# B3GALT6 – Beta-1,3-galactosyltransferase 6 in Homo sapiens

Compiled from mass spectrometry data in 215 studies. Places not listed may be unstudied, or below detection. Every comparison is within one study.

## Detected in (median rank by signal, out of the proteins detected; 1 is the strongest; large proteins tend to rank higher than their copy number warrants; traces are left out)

Burkitt lymphoma tumor — #540 of 4900 (1 study)
lens capsule — #280 of 680 (2 studies, 190 to 370)
CD4+ T cells — #2200 of 7700 (1 study)
iPSC-derived dopaminergic neurons — #3100 of 8800 (1 study)
RH36 cells — #2200 of 4300 (1 study)
prostate cancer organoids — #3000 of 7100 (1 study)
Huh7 cells (Homo sapiens with MERS coronavirus) — #3000 of 6900 (1 study)
T-REx-293 cells — #3400 of 8900 (1 study)
hepatic stellate cells — #3000 of 6400 (1 study)
OVCAR-3 cells — #3500 of 8700 (2 studies, 3200 to 3800)
iPSC-derived cardioids — #2600 of 4600 (1 study)
LNCaP cells — #3200 of 6400 (4 studies, 2400 to 4900)
iPSC-derived endothelial cells — #3300 of 6700 (1 study)
pancreatic duct-like organoids — #2600 of 4200 (1 study)
Flp-In T-REx 293 cells — #3700 of 8300 (1 study)
liver sinusoidal endothelial cells — #3400 of 6800 (1 study)
lentoid bodies — #3800 of 8700 (1 study)
TIG-3 cells — #3400 of 6700 (1 study)
BLM cells — #3700 of 7700 (1 study)
proximal tubular epithelial cells — #3300 of 6400 (1 study)
IMR-90 cells — #3600 of 7500 (1 study)
KM12 cells — #3500 of 6700 (1 study)
iPSC-derived neurons — #3800 of 8100 (3 studies, 3300 to 5500)
OV231 cells — #3600 of 7200 (1 study)
VCaP cells — #3400 of 6300 (2 studies, 2400 to 4400)
iPSC-derived astrocytes — #3600 of 6900 (3 studies, 1700 to 4600)
MV4-11 cells — #3900 of 8100 (2 studies, 3900 to 4000)
fibroblasts — #3800 of 7600 (1 study)
SW620 cells — #3500 of 6500 (1 study)
astrocytes — #3300 of 5600 (1 study)
soleus muscle — #3300 of 5800 (1 study)
jejunal enteroids — #3600 of 6700 (1 study)
DAOY cells — #3700 of 7000 (1 study)
Huh7 cells (Homo sapiens with Severe acute respiratory syndrome coronavirus 2) — #4000 of 7600 (1 study)
Huh7 cells (Homo sapiens with SARS coronavirus) — #3700 of 6500 (1 study)
Hs 578T cells — #3400 of 5600 (2 studies, 3200 to 3700)
iPSC-derived cardiomyocytes — #4400 of 8800 (2 studies, 4300 to 4400)
cancer cell lines — #3900 of 6900 (2 studies, 3600 to 4200)
umbilical vein endothelial cells — #3800 of 6500 (1 study)
293T cells (Homo sapiens with Severe acute respiratory syndrome coronavirus 2) — #4100 of 7600 (1 study)
iPSC-derived neural cells — #4300 of 8300 (1 study)
293T cells — #4100 of 7600 (1 study)
astrocytes (Homo sapiens with Human immunodeficiency virus 1 with Severe acute respiratory syndrome coronavirus 2) — #3500 of 5600 (1 study)
astrocytes (Homo sapiens with Severe acute respiratory syndrome coronavirus 2) — #3500 of 5600 (1 study)
SUM159PT cells — #3800 of 6400 (1 study)
iPSC-derived neuronal cells — #4200 of 7600 (1 study)
LPS141 cells — #3900 of 6600 (1 study)
HUVEC — #4500 of 8900 (2 studies, 4200 to 4800)
SH-SY5Y cells — #4400 of 8400 (5 studies, 3800 to 5200)
blood outgrowth endothelial cells — #4400 of 8300 (1 study)
cancer-associated fibroblasts — #3900 of 6700 (2 studies, 3000 to 4800)
MFM223 and MDA-MB-231 cells — #4000 of 6900 (1 study)
PEO1 cells — #3800 of 6300 (1 study)
articular chondrocytes — #4100 of 7200 (1 study)
HEK293T cells — #4100 of 7300 (10 studies, middle half 3800 to 4500)
anterior lens capsule — #3600 of 5500 (1 study)
H441 cells — #4300 of 7700 (2 studies, 4100 to 4500)
PANC-1 cells — #4500 of 8400 (1 study)
lung — #4600 of 8800 (1 study)
Ewing sarcoma xenograft tumors (Homo sapiens with Mus musculus) — #3700 of 5600 (1 study)
MIA PaCa-2 cells — #4600 of 8600 (1 study)
H4 cells — #3600 of 5100 (1 study)
MCF7 cells — #4400 of 7800 (3 studies, 3200 to 4900)
PC-3 cells — #4300 of 7500 (3 studies, 2200 to 4600)
HEK293 cells — #4300 of 7500 (13 studies, middle half 3600 to 5200)
T47D cells — #3900 of 5900 (1 study)
induced neurons — #4700 of 8700 (2 studies, 4100 to 5300)
liver endothelial cells — #4600 of 8400 (1 study)
HT-29 cells — #4500 of 8000 (4 studies, 2200 to 4900)
SK-MEL-147 cells — #4600 of 8000 (1 study)
aortic endothelial cells — #4800 of 8600 (1 study)
QBI-293 cells — #4300 of 7000 (1 study)
BE(2)-C cells — #4400 of 7400 (1 study)
MD55A3 cells — #4500 of 7700 (1 study)
brain endothelial cells — #4800 of 8500 (1 study)
NCI-H1568 cells — #4400 of 7200 (1 study)
Merkel cell carcinoma xenograft tumor (Homo sapiens with Mus musculus) — #5400 of 11000 (1 study)
kidney endothelial cells — #4800 of 8500 (1 study)
NCI-H1975 cells — #4700 of 7900 (1 study)
dermal microvascular endothelial cells — #4200 of 6500 (1 study)
MDA-MB-231 cells — #5100 of 9400 (1 study)
SK-MEL-28 cells — #5500 of 11000 (1 study)
lung endothelial cells — #4900 of 8500 (1 study)
HepG2 cells — #4800 of 8200 (8 studies, middle half 4100 to 5100)
pancreatic tumor — #4600 of 7600 (1 study)
DU145 cells — #4100 of 6000 (1 study)
leukemic stem/progenitor cells — #4800 of 7800 (1 study)
breast — #4600 of 7300 (1 study)
medulloblastoma — #4900 of 8200 (1 study)
A673 cells — #4300 of 6300 (1 study)
HT-1080 cells — #5000 of 8500 (2 studies, 4500 to 5500)
cerebral organoids — #4600 of 7300 (2 studies, 4600 to 4700)
medulloblastoma tumor — #5000 of 8300 (1 study)
NCI-H660 cells — #5300 of 9500 (1 study)
neural stem cells — #5000 of 8400 (2 studies, 4500 to 5500)
cardiac endothelial cells — #5000 of 8400 (1 study)
KM12C cells — #4500 of 6800 (1 study)
BT-549 cells — #4600 of 7000 (1 study)
Calu-3 cells — #4700 of 7400 (1 study)
SW480 cells — #4600 of 6900 (5 studies, 3700 to 5500)
D283 Med cells — #5400 of 9600 (1 study)
A431 cells — #4900 of 7900 (1 study)
MCF7 and T47D cells — #4800 of 7400 (1 study)
N/TERT-1 keratinocytes — #4600 of 6900 (1 study)
pancreatic islets — #4700 of 6900 (1 study)
iPSC-derived cardiac cells — #4600 of 6800 (1 study)
LS1034 cells — #5000 of 7900 (1 study)
SK-MEL-2 cells — #5000 of 8000 (1 study)
osteosarcoma cells — #4800 of 7100 (1 study)
THP-1 macrophages (Homo sapiens with Vaccinia virus) — #4800 of 7200 (1 study)
retinal pigment epithelium — #4800 of 7100 (1 study)
Huh7 cells — #5100 of 7900 (6 studies, 3100 to 6400)
SaOS-2 cells — #4800 of 7000 (1 study)
U937 cells — #4900 of 7300 (1 study)
cultured cancer cells — #5300 of 8300 (1 study)
THP-1 macrophages — #4900 of 7100 (1 study)
K562 cells — #5200 of 7900 (2 studies, 5100 to 5200)
A549 cells — #5100 of 7700 (4 studies, 3900 to 5400)
SW1463 cells — #5400 of 8600 (1 study)
MEL202 R625G-DEG cells — #5200 of 7900 (1 study)
Calu-3 cells (Homo sapiens with Severe acute respiratory syndrome coronavirus 2) — #5000 of 7400 (1 study)
GAMG cells — #5000 of 7400 (1 study)
KYSE-270 cells — #5300 of 8300 (1 study)
mobilized peripheral blood CD34+ cells — #5300 of 8300 (1 study)
hESC-derived organoids — #5000 of 7200 (1 study)
A549 cells (Homo sapiens with Influenza A virus) — #5500 of 8600 (1 study)
induced pluripotent stem cells — #5200 of 7700 (5 studies, 4100 to 5400)
kidney tubular epithelial cells — #5700 of 9200 (1 study)
LM2 cells — #5100 of 7400 (1 study)
HEK293 Flp-In cells — #5500 of 8400 (1 study)
ARPE-19 cells — #5400 of 8300 (1 study)
Jurkat cells — #5200 of 7500 (1 study)
PSN1 cells — #5800 of 8900 (1 study)
SNU-C5 cells (Homo sapiens with Escherichia coli) — #5900 of 9100 (1 study)
A375 cells — #5500 of 8000 (2 studies, 5300 to 5700)
endothelial colony forming cells — #5600 of 8300 (1 study)
SNU-C5 cells — #5500 of 8000 (1 study)
HCT116 cells — #5800 of 8500 (2 studies, 4200 to 7400)
prostate cancer cells — #6200 of 9600 (1 study)
HAP1 cells — #5900 of 8400 (3 studies, 4600 to 5900)
MDA-MB-468 cells — #6700 of 11000 (1 study)
1321N1 cells — #6900 of 11000 (1 study)
lymphoma cell lines — #6400 of 9100 (1 study)
embryoid bodies — #6500 of 9500 (1 study)
LS180 cells — #7300 of 11000 (1 study)

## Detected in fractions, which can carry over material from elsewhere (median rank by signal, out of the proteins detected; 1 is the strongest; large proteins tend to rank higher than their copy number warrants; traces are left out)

A549 cells, early endosomes (Homo sapiens with Influenza A virus) — #690 of 7400 (1 study)
HEK293 cells, mitochondria — #1100 of 7000 (2 studies, 900 to 1300)
IMR-90 cells, insoluble fraction — #1200 of 7300 (1 study)
rhabdomyosarcoma cells, membranes — #1100 of 4500 (1 study)
metastatic melanoma tissue, extracellular vesicles — #1400 of 6000 (1 study)
SK-N-BE(2)-C cells, plasma membrane — #1400 of 4900 (1 study)
glioblastoma cells, mitochondria-associated membranes — #2200 of 7500 (1 study)

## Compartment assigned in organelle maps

Golgi apparatus — U2OS cells, MRC-5 cells, fibroblasts, THP-1 cells, iNeurons
golgi apparatus — Flp-In 293 cells, HEK293 cells, SGBS adipocytes, THP-1 cells

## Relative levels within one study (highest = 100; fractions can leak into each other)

soft tissue cancer cell lines 100, prostate cancer cell lines 97, thyroid cancer cells 93, bone cancer cell lines 86, down to biliary tract cancer cell lines 25
BT-549 cells 100, HCC1187 cells 81, HCC70 cells 72, MCF7 cells 57, down to HCC1569 cells 43
MDA-MB-157 cells 100, MCF7 cells 80, CAL-51 cells 79, T47D cells 65, down to SUM149PT cells 43
BT-549 cells 100, MDA-MB-468 cells 59, HCC1937 cells 49, HCC1599 cells 47, down to SUM185PE cells 45
hepatic stellate cells 100, liver sinusoidal endothelial cells 71, hepatocytes 21, Kupffer cells 4
LPS141 cells 100, BLM cells 99, MCF7 cells 67, SK-MEL-147 cells 59, down to K562 cells 25
MOLM-16 cells 100, K562 cells 39, NOMO-1 cells 36
fractions of HEK293T cells: REEP5-positive ER membrane vesicles 100, microsomes 49, whole 15
fractions of MDA-MB-231 cells: motile vesicles 100, large extracellular vesicles 46, blebbisomes 34, small extracellular vesicles 14

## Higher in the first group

colon tumour vs non-tumour mucosa — extracellular vesicles isolated from the interstitium of human colon tissue — 4.2x (n=10)
covalent PIN1 inhibitor CL71 vs DMSO — cultured human cells — 1.4x (n=2)
FBL knockdown vs scrambled control, 96 h — cultured human cells — 1.4x (n=3)
embryoid bodies vs iPSCs — embryoid bodies differentiated from human hi12 iPSCs vs human hi12 induced pluripotent stem cells — 1.5x (n=3)
indisulam (24 h) vs DMSO — human HCT116 cells — 1.7x (n=6)
E326K GCase overexpression vs empty vector — human Flp-In T-REx HEK293 cells inducibly expressing V5-FLAG-tagged GCase or empty vector — 1.3x (n=2)
ATPAF1, ATPAF2 and FMC1 triple knockout vs wild type — mitoplasts from human HEK293 cells — 1.5x (n=2)
chronic heat stress 39 °C for 4 days vs 37 °C, Hsp90β knockout — human HEK293T cells — 1.6x (n=3)
LYSET knockout vs wild type — lysosomes purified from human HEK293T cells — 2.9x (n=3)
Torin2 (24 h) vs DMSO — human HMC3 microglial cells — 1.6x (n=3)
Ngn2-induced neurons (18 days) vs hiPSCs — human hiPSC-derived Ngn2-induced neurons vs human hiPSCs — 2.8x (n=2)
day 2 vs day 0 of neuronal differentiation — H9 human embryonic stem cells differentiating into induced neurons by NGN2 induction — 1.6x (n=2)
day 4 vs day 0 of neuronal differentiation — H9 human embryonic stem cells differentiating into induced neurons by NGN2 induction — 1.6x (n=2)
day 6 vs day 0 of neuronal differentiation — H9 human embryonic stem cells differentiating into induced neurons by NGN2 induction — 1.6x (n=2)
day 8 vs day 0 of neuronal differentiation — H9 human embryonic stem cells differentiating into induced neurons by NGN2 induction — 1.6x (n=2); this study has 2 more such comparisons
day 7 of neuronal induction vs undifferentiated iPSCs — human iPSC-derived cells carrying doxycycline-inducible NGN2, cultured feeder-free — 1.9x (n=3)
day 14 of neuronal induction vs undifferentiated iPSCs — human iPSC-derived cells carrying doxycycline-inducible NGN2, cultured feeder-free — 2x (n=3)
iPSC-derived endothelial cells (day 21) vs undifferentiated iPSCs — human iPSC-derived endothelial cells vs human induced pluripotent stem cells — 2.7x (n=3)
day 17 of differentiation vs day 0 — human induced pluripotent stem cells differentiated into keratinocytes in culture — 1.7x (n=5)
day 3 of neuronal differentiation vs undifferentiated iPSCs — human KOLF2.1J iPSCs differentiated into neurons in culture — 2.1x (n=5)
day 7 of neuronal differentiation vs undifferentiated iPSCs — human KOLF2.1J iPSCs differentiated into neurons in culture — 2.2x (n=5)
day 10 of neuronal differentiation vs undifferentiated iPSCs — human KOLF2.1J iPSCs differentiated into neurons in culture — 2.3x (n=5)
day 14 of neuronal differentiation vs undifferentiated iPSCs — human KOLF2.1J iPSCs differentiated into neurons in culture — 2.4x (n=5); this study has 2 more such comparisons
day 4 of differentiation vs day 0 iPSCs — human Ff-I01 iPSCs differentiated into hepatocyte-like cells in 2D culture — 1.8x (n=2)
day 7 of differentiation vs day 0 iPSCs — human Ff-I01 iPSCs differentiated into hepatocyte-like cells in 2D culture — 1.7x (n=3)
day 9 of differentiation vs day 0 iPSCs — human Ff-I01 iPSCs differentiated into hepatocyte-like cells in 2D culture — 1.6x (n=3)
day 11 of differentiation vs day 0 iPSCs — human Ff-I01 iPSCs differentiated into hepatocyte-like cells in 2D culture — 2x (n=3); this study has 3 more such comparisons
chronic BRAF-inhibitor resistant vs parental, both DMSO-treated — human K029A melanoma cells — 1.3x (n=3)
LNCaP prostate cancer cells vs benign RWPE-1 cells, both in MEM — human LNCaP prostate cancer cells vs human RWPE-1 benign prostate epithelial cells — 2.9x (n=3)
compound T (48 h) vs DMSO — human LNCaP cells — 1.5x (n=3)
STARD7 shRNA knockdown vs control shRNA — human MCF7 breast cancer cells — 1.8x (n=3)
long-term estrogen deprivation vs parental regular medium — human MCF7 breast cancer cells — 1.8x (n=3)
palbociclib (7 days) vs DMSO, in serum-containing medium — human MDA-MB-231 breast cancer cells — 1.4x (n=2)
IGF1 supplementation vs none, day 5 of differentiation — primary human myotubes differentiated in culture from skeletal muscle myoblasts in serum-free medium — 3.6x (n=4)
PC3 prostate cancer cells vs benign RWPE-1 cells, both in MEM — human PC3 prostate cancer cells vs human RWPE-1 benign prostate epithelial cells — 3.1x (n=3)
JNJ-64619178 plus indisulam (96 h) vs DMSO — human PSN1 pancreatic cancer cells — 1.6x (n=8)
STAU1 knockdown vs control — human RD embryonal rhabdomyosarcoma cells — 1.6x (n=3)
10 µM TBBPS vs DMSO (4 days) — in vitro differentiated human SGBS adipocytes — 1.5x (n=4)
10 µM TBBPS vs DMSO (8 days) — in vitro differentiated human SGBS adipocytes — 1.6x (n=4)
10 µM TCBPS vs DMSO (8 days) — in vitro differentiated human SGBS adipocytes — 1.6x (n=4)
retinoic acid in 10% FBS for 6 days vs undifferentiated — human SH-SY5Y neuroblastoma cells — 2.2x (n=3)
Semliki Forest virus infection vs mock — human THP-1 cells — 2.2x (n=4)
TBXT-inhibiting DARPin D4 vs control DARPin E3_5, both with non-targeting sgRNA — human UM-Chor1 chordoma cells expressing Cas9 — 1.6x (n=3)

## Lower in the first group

late basophilic stage vs proerythroblast/early basophilic stage — FACS-sorted erythroid cells from in vitro differentiation of human CD34+ hematopoietic stem and progenitor cells — 1.6x (n=4)
5 µM FRB44 vs untreated — patient-derived GNS166 glioma stem cells cultured as adherent neural stem cell cultures — 2.4x (n=4)
5 µM FRB56 vs untreated — patient-derived GNS166 glioma stem cells cultured as adherent neural stem cell cultures — 2x (n=4)
COX6B1 knockout vs wild type — human HEK293 cells — 1.5x (n=3)
MLN4924 (2 µM, 24 h) vs DMSO — human HEK293T cells — 1.6x (n=3)
chronic heat stress 39 °C for 1 day vs 37 °C, wild type — human HEK293T cells — 1.7x (n=3)
activation for 6 h vs unstimulated — human Jurkat T cells — 1.6x (n=3)
activation for 18 h vs unstimulated — human Jurkat T cells — 1.9x (n=3)
differentiation day 1 (24 h) vs proliferating myoblasts (day -1) — immortalized human KM155C25 skeletal muscle satellite cells — 1.3x (n=3)
5 uM brequinar (7 days) vs DMSO — human PaTu-8902 pancreatic cancer cells — 1.9x (n=3)
differentiation for 10 days vs undifferentiated, wild type — human SH-SY5Y neuroblastoma cells — 2x (n=3)
SW620 vs SW480 cells — human SW620 colorectal adenocarcinoma cells vs human SW480 colorectal adenocarcinoma cells — 1.3x (n=3)

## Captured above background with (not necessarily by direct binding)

NDUFA9 pull-down vs mitochondrial-targeted control, empty vector, DMSO — streptavidin pull-downs of mitochondrial fractions from human cultured cells expressing TurboID (BF) fusions — quantified only in NDUFA9 empty DMSO (n=3)
wild-type GATAD1 pull-down vs non-induced control — anti-FLAG pull-downs from human Flp-In T-REx HEK-293 cells expressing BirA-FLAG-GATAD1 — quantified only in GATAD1 WT (n=3)
GATAD1 S102A pull-down vs non-induced control — anti-FLAG pull-downs from human Flp-In T-REx HEK-293 cells expressing BirA-FLAG-GATAD1 — quantified only in GATAD1 S102A (n=3)
SLC4A4 pull-down vs GFP alone — StrepTactin pull-downs from doxycycline-induced human HEK 293 cells overexpressing a Strep-HA-tagged bait — quantified only in SLC4A4 (n=2)
TMEM192-3xHA vs TMEM192-2xFLAG IP, in parental cells — lysosome immunoprecipitations from human 293T cells expressing tagged TMEM192 — quantified only in PAR HA LysoIP (n=4)
GPER1-APEX2 proximity labelling vs APEX2-NES control — streptavidin pull-downs of biotinylated proteins from human HEK293T cells transiently expressing APEX2 fusion proteins — quantified only in GPER1-APEX2 (n=3)
GPER1-APEX2 with estradiol vs APEX2-NES control — streptavidin pull-downs of biotinylated proteins from human HEK293T cells transiently expressing APEX2 fusion proteins — quantified only in GPER1-APEX2 + E2 (n=3)
EMC1-myc (Bpa variants) pull-down vs empty vector control — anti-myc pull-downs from human HEK293T cells — 3.1x (n=4)
PRICKLE2 miniTurboID vs miniTurboID alone — streptavidin pull-downs of biotinylated proteins from human HEK293 T-REx cells expressing miniTurboID-V5 — quantified only in PRICKLE2 bait (n=5)

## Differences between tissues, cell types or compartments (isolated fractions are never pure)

late vs early endosomes, infected without amphotericin B — Homo sapiens A549 cells — 6.2x lower (n=3)
cancer-associated fibroblasts vs cancer cell lines — Homo sapiens — 2.2x higher (n=3)
nucleus vs cytosol, resting cells — Homo sapiens CD4+ T cells — 6.5x higher (n=3)
membrane/organelle fraction vs cytosol, resting cells — Homo sapiens CD4+ T cells — 5.9x higher (n=3)
nuclear vs cytoplasmic fraction, mock-infected — Homo sapiens foreskin fibroblasts — 13x higher (n=3)
nuclear fraction vs cytoplasmic fraction — Homo sapiens HEK293F cells — quantified only in nucleus input (n=4)
microsomes vs cell lysate — human HEK293T cells expressing cleavable epitope-tagged REEP5 — 2.9x higher (n=3)
hepatic stellate cells vs hepatocytes — Homo sapiens — 5x higher (n=3)
liver sinusoidal endothelial cells vs hepatocytes — Homo sapiens — 3.5x higher (n=3)
MoVes vs small EVs — extracellular vesicles from human MDA-MB-231 breast cancer cells — 7.5x higher (n=3)